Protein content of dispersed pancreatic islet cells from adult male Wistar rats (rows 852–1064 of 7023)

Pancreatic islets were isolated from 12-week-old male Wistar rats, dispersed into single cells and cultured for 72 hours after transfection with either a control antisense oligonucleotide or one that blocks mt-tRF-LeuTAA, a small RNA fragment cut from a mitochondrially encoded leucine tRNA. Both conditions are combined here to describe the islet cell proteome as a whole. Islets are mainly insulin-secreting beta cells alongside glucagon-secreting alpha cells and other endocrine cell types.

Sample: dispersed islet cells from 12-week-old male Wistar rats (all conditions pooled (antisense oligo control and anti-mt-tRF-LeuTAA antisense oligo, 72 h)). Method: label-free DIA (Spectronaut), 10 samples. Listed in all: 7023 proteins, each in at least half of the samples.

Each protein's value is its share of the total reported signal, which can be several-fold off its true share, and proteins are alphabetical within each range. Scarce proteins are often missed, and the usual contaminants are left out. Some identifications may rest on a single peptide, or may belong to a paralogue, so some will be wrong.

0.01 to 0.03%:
gene_name,accession,name
AABR07016623.1,D3ZEI0,60S ribosomal protein L28
Abce1,D3ZD23,ATP-binding cassette subfamily E member 1
Abcf1,Q6MG08,ATP-binding cassette sub-family F member 1
Abracl,D3ZSL2,ABRA C-terminal-like
Acad11,B3DMA2,Acyl-CoA dehydrogenase family member 11
Acad9,B1WC61,"Complex I assembly factor ACAD9, mitochondrial"
Acsl1,P18163,Long-chain-fatty-acid--CoA ligase 1
Actr2,Q5M7U6,Actin-related protein 2
Agpat4,Q924S1,1-acyl-sn-glycerol-3-phosphate acyltransferase delta
Ahcyl1,B5DFN2,S-adenosylhomocysteine hydrolase-like protein 1
Aimp1,Q4G079,Aminoacyl tRNA synthetase complex-interacting multifunctional protein 1
Akr1b8,G3V786,"Aldo-keto reductase family 1, member B8"
Alb,A0A0G2JSH5,Albumin
Aldh2,P11884,"Aldehyde dehydrogenase, mitochondrial"
Aldh4a1,A0A0G2JVM0,Multifunctional fusion protein
Amph,O08838,Amphiphysin
Ap2m1,P84092,AP-2 complex subunit mu
Ap3d1,B5DFK6,AP-3 complex subunit delta
Apex1,P43138,DNA repair nuclease/redox regulator APEX1
Api5,B1WC49,Api5 protein
Arfgap2,Q3MID3,ADP-ribosylation factor GTPase-activating protein 2
Arfip1,Q9JHU5,Arfaptin-1
Arl8a,D3ZPP2,ADP-ribosylation factor-like GTPase 8A
Arpc1b,O88656,Actin-related protein 2/3 complex subunit 1B
Arpc2,P85970,Actin-related protein 2/3 complex subunit 2
Arpc3,B2GV73,Actin-related protein 2/3 complex subunit 3
Arpc4,B2RZ72,Actin-related protein 2/3 complex subunit 4
Arpc5,Q4KLF8,Actin-related protein 2/3 complex subunit 5
Atp2b1,P11505,Plasma membrane calcium-transporting ATPase 1
Atp9a,M0R6E0,Phospholipid-transporting ATPase
Atxn10,Q9ER24,Ataxin-10
Auh,F1LU71,"Methylglutaconyl-CoA hydratase, mitochondrial"
Capn1,P97571,Calpain-1 catalytic subunit
Cat,P04762,Catalase
Ccar2,F1LM55,Cell cycle and apoptosis regulator 2
Ccdc47,Q5U2X6,PAT complex subunit CCDC47
Cd63,P28648,CD63 antigen
Ckmt1,Q5BJT9,Creatine kinase
Clint1,Q6DGF2,Clathrin interactor 1
Clta,P08081,Clathrin light chain A
Cnot1,G3V7M0,"CCR4-NOT transcription complex, subunit 1"
Cope,G3V8Q1,Coatomer subunit epsilon
Cops2,P61203,COP9 signalosome complex subunit 2
Cops4,Q68FS2,COP9 signalosome complex subunit 4
Copz1,D4A8T3,Coatomer subunit zeta
Coro1b,G3V940,Coronin
Coro7,O35828,Coronin-7
Cox5b,P12075,"Cytochrome c oxidase subunit 5B, mitochondrial"
Cpne3,D3ZLA3,Copine 3
Csde1,P18395,Cold shock domain-containing protein E1
Cst3,P14841,Cystatin-C
Ctbp1,Q9Z2F5,C-terminal-binding protein 1
D3ZPN7,D3ZPN7,60S ribosomal protein L21
Dbnl,Q9JHL4,Drebrin-like protein
Dcps,Q3B8P4,m7GpppX diphosphatase
Dnaja2,Q5M9H7,"DnaJ (Hsp40) homolog, subfamily A, member 2"
Dsp,F1LMV6,Desmoplakin
Ece1,Q6IN10,Endothelin-converting enzyme 1
Echdc1,Q6AYG5,Ethylmalonyl-CoA decarboxylase
Eea1,A0A0G2K051,Early endosome antigen 1
Eif1,B0K008,Eukaryotic translation initiation factor 1
Eif2s2,Q6P685,Eukaryotic translation initiation factor 2 subunit beta
Eif3h,Q6P9U8,Eukaryotic translation initiation factor 3 subunit H
Eif3l,G3V7G9,"Eukaryotic translation initiation factor 3, subunit 6 interacting protein"
Eif5b,B2GUV7,Eukaryotic translation initiation factor 5B
Elavl1,B5DF91,ELAV-like protein 1
Emc1,D4A994,ER membrane protein complex subunit 1
Ergic1,F1LU48,Endoplasmic reticulum-golgi intermediate compartment 1
Erh,B2RYQ5,Enhancer of rudimentary homolog
Erlec1,D3ZF97,Endoplasmic reticulum lectin 1
Erlin2,B5DEH2,Erlin-2
Esd,B0BNE5,S-formylglutathione hydrolase
Etf1,Q5U2Q7,Eukaryotic peptide chain release factor subunit 1
Faf2,A0A0G2JTA0,FAS-associated factor 2
Fam120a,D4AB03,Family with sequence similarity 120A
Fam234a,Q5M7W6,Protein FAM234A
Farsa,Q505J8,Phenylalanine--tRNA ligase alpha subunit
Fgg,P02680,Fibrinogen gamma chain
Flot2,Q9Z2S9,Flotillin-2
Fndc3a,D3ZEA0,"Fibronectin type III domain containing 3a (Predicted), isoform CRA_a"
Fpgt,A0A0G2K0C0,Fucose-1-phosphate guanylyltransferase
Fth1,Q66HI5,Ferritin
Fubp3,G3V829,Far upstream element-binding protein 3
Galnt2,A0A0G2JU25,Polypeptide N-acetylgalactosaminyltransferase
Gba,B2RYC9,Glucosylceramidase
Golga2,A0A0G2K977,Golgin subfamily A member 2
Golga5,G3V6Z7,Golgin subfamily A member 5
Gorasp2,Q68G33,Golgi reassembly-stacking protein 2
Gpc4,Q642B0,Glypican 4
Gripap1,Q9JHZ4,GRIP1-associated protein 1
Hspa1a/Hspa1b,P0DMW0,Heat shock 70 kDa protein 1A
Hspa4l,F7F2F3,Heat shock 70 kDa protein 4L
Idh1,P41562,Isocitrate dehydrogenase [NADP] cytoplasmic
Igfbp7,F1M9B2,"Insulin-like growth factor binding protein 7, isoform CRA_b"
Itga3,D3ZCG9,Integrin alpha 3 variant A
Khdrbs1,Q91V33,"KH domain-containing, RNA-binding, signal transduction-associated protein 1"
Kif13b,A0A0G2K8Z9,Kinesin family member 13B
Lancl1,Q9QX69,Glutathione S-transferase LANCL1
Letm1,Q5XIN6,Mitochondrial proton/calcium exchanger protein
LOC681410,F1M3H8,Heterogeneous nuclear ribonucleoprotein A0
Manba,Q4FZV0,Beta-mannosidase
Mapk3,P21708,Mitogen-activated protein kinase 3
Mapre1,Q66HR2,Microtubule-associated protein RP/EB family member 1
Mettl7a,Q3KRE2,"Methyltransferase like 7A, isoform CRA_b"
Mri1,Q5HZE4,Methylthioribose-1-phosphate isomerase
Mtdh,Q9Z1W6,Protein LYRIC
Myef2,D4AEI5,Myelin expression factor 2
Myo1b,Q05096,Unconventional myosin-Ib
Naga,Q66H12,Alpha-N-acetylgalactosaminidase
Ncald,Q5PQN0,Neurocalcin-delta
Ndufa4,B2RZD6,"NDUFA4, mitochondrial complex-associated"
Ndufs2,Q641Y2,"NADH dehydrogenase [ubiquinone] iron-sulfur protein 2, mitochondrial"
Nenf,Q6IUR5,Neudesin
Nfs1,Q99P39,Cysteine desulfurase
Nit2,Q497B0,Omega-amidase NIT2
Nlrx1,Q5FVQ8,NLR family member X1
Nme1,Q05982,Nucleoside diphosphate kinase A
Nme3,G3V816,Nucleoside diphosphate kinase
Nono,Q5FVM4,Non-POU domain-containing octamer-binding protein
Npc2,F7FJQ3,Epididymal secretory protein E1
Nqo1,P05982,NAD(P)H dehydrogenase [quinone] 1
Nrdc,P47245,Nardilysin
Ociad2,D4A4Q4,OCIA domain-containing 2
Ola1,A0JPJ7,Obg-like ATPase 1
Osbp,D4A9D8,Oxysterol-binding protein
Otub1,B2RYG6,Ubiquitin thioesterase OTUB1
P56571,P56571,"ES1 protein homolog, mitochondrial"
Pabpc4,G3V9N0,Polyadenylate-binding protein
Pacsin2,Q9QY17,Protein kinase C and casein kinase substrate in neurons 2 protein
Pafah1b1,P63004,Platelet-activating factor acetylhydrolase IB subunit alpha
Paics,P51583,Bifunctional phosphoribosylaminoimidazole carboxylase/phosphoribosylaminoimidazole succinocarboxamide synthetase
Papss2,A0A0G2K950,3'-phosphoadenosine-5'-phosphosulfate synthase
Paxbp1,D4A8C8,PAX3 and PAX7-binding protein 1
Pcca,P14882,"Propionyl-CoA carboxylase alpha chain, mitochondrial"
Pdap1,Q62785,28 kDa heat- and acid-stable phosphoprotein
Pdia5,Q5I0H9,Protein disulfide-isomerase A5
Pdlim1,P52944,PDZ and LIM domain protein 1
Pfkm,A0A0G2KBC7,ATP-dependent 6-phosphofructokinase
Pfkp,P47860,"ATP-dependent 6-phosphofructokinase, platelet type"
Pi4ka,O08662,Phosphatidylinositol 4-kinase alpha
Plod3,Q5U367,Multifunctional procollagen lysine hydroxylase and glycosyltransferase LH3
Plpbp,D3ZCA0,Pyridoxal phosphate homeostasis protein
Preb,G3V6W2,Prolactin regulatory element-binding protein
Prkaca,A1L1M0,cAMP-dependent protein kinase catalytic subunit alpha
Prkar1b,P81377,cAMP-dependent protein kinase type I-beta regulatory subunit
Prpf6,A1A5S1,Pre-mRNA-processing factor 6
Prph,P21807,Peripherin
Prss1,P00762,Serine protease 1
Psph,Q5M819,Phosphoserine phosphatase
Ptgr2,Q5BK81,Prostaglandin reductase 2
Ptpa,B2RYQ2,Serine/threonine-protein phosphatase 2A activator
Ptprf,Q64604,Receptor-type tyrosine-protein phosphatase F
Qsox2,D3ZP13,Sulfhydryl oxidase
Rab14,P61107,Ras-related protein Rab-14
Rab3a,P63012,Ras-related protein Rab-3A
Rab3gap2,Q5U1Z0,Rab3 GTPase-activating protein non-catalytic subunit
Rabl3,D4A1C1,"RAB, member of RAS oncogene family-like 3"
Ranbp1,D4A2G9,RAN-binding protein 1
RGD1310209,F1MAB2,RIKEN cDNA 5330417C22 gene
Rpl29,P25886,Large ribosomal subunit protein eL29
Rpl38,P63174,Large ribosomal subunit protein eL38
Rps26,P62856,Small ribosomal subunit protein eS26
Rps28,P62859,Small ribosomal subunit protein eS28
Rps7,P62083,Small ribosomal subunit protein eS7
Rufy3,A0A0G2K6A9,Protein RUFY3
Safb,A0A0G2JZI0,Scaffold attachment factor B
Samm50,Q6AXV4,Sorting and assembly machinery component 50 homolog
Sarnp,Q498U4,SAP domain-containing ribonucleoprotein
Sec11c,Q9WTR7,Signal peptidase complex catalytic subunit SEC11C
Sec63,A0A0G2JUJ9,"SEC63 homolog, protein translocation regulator"
Sel1l,Q80Z70,Protein sel-1 homolog 1
Set,Q63945,Protein SET
Sf3a1,D3ZQM0,"Splicing factor 3a, subunit 1"
Sfxn1,Q6AYS2,Sidoreflexin
Slc25a1,P32089,"Tricarboxylate transport protein, mitochondrial"
Slc25a24,B1WC67,Mitochondrial adenyl nucleotide antiporter SLC25A24
Smarcc2,D4A510,"SWI/SNF-related, matrix-associated, actin-dependent regulator of chromatin, subfamily c, member 2"
Smc1a,Q9Z1M9,Structural maintenance of chromosomes protein 1A
Snrpa1,D3ZZR5,Small nuclear ribonucleoprotein polypeptide A'
Snx5,B1H267,Sorting nexin-5
Sorl1,P0DSP1,Sortilin-related receptor
Spcs1,D3ZFK5,Microsomal signal peptidase 12 kDa subunit
Spcs3,D3ZF12,Signal peptidase complex subunit 3
Sri,B0BNJ1,LOC683667 protein
Strap,Q5XIG8,Serine-threonine kinase receptor-associated protein
Stt3b,B2RYD7,Dolichyl-diphosphooligosaccharide--protein glycotransferase
Sugt1,B0BN85,Protein SGT1 homolog
Supt16h,D4A4J0,FACT complex subunit
Tanc2,F1LTE0,Protein TANC2
Thrap3,Q5M7V8,Thyroid hormone receptor-associated protein 3
Tm9sf2,Q66HG5,Transmembrane 9 superfamily member 2
Tmem33,Q9Z142,Transmembrane protein 33
Tmx1,Q52KJ9,Thioredoxin domain containing 1
Tmx4,G3V912,Thioredoxin domain containing 13
Tnpo1,F1LQP9,Transportin 1
Tom1,Q5XI21,Target of myb1 homolog (Chicken)
Tomm70,Q75Q39,Mitochondrial import receptor subunit TOM70
Tor1aip1,Q5PQX1,Torsin-1A-interacting protein 1
Ttc37,D3ZL50,Tetratricopeptide repeat domain 37
Tubb3,Q4QRB4,Tubulin beta-3 chain
U2af1,Q3KR55,"RCG60540, isoform CRA_a"
Uap1l1,B5DEH4,UDP-N-acetylglucosamine pyrophosphorylase 1-like 1
Ube2m,D3ZNQ6,Ubiquitin-conjugating enzyme E2M
Ube2v2,Q7M767,Ubiquitin-conjugating enzyme E2 variant 2
Ufm1,Q5BJP3,Ubiquitin-fold modifier 1
Uqcrb,B2RYS2,Cytochrome b-c1 complex subunit 7
Uqcrfs1,P20788,"Cytochrome b-c1 complex subunit Rieske, mitochondrial"
Usp7,F1LM09,Ubiquitin carboxyl-terminal hydrolase 7
Vamp8,Q9WUF4,Vesicle-associated membrane protein 8
Vapb,Q9Z269,Vesicle-associated membrane protein-associated protein B
Vps29,B2RZ78,Vacuolar protein sorting-associated protein 29
Xpo1,Q80U96,Exportin-1
Zc3hav1,F7F0B1,Zinc finger CCCH-type antiviral protein 1